RHTO_05208 Cytochrome c, Rhodotorula toruloides

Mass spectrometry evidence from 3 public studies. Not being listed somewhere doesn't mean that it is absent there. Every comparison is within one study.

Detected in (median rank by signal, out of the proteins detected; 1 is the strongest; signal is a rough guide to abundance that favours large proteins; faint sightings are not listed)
cultured cells  rank 71 of 2800 (3 studies, 37 to 500)

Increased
xylose vs glucose as sole carbon source [Rhodotorula toruloides CBS 14 cells grown in batch bioreactor cultures under nitrogen limitation]: 2x (n=3)
adapted strain with 20 mmol/L H2O2 (171 h) vs parental strain without H2O2 (168 h), both in late stationary phase [Rhodotorula toruloides cells grown on xylose in batch bioreactors]: 1.7x (n=3)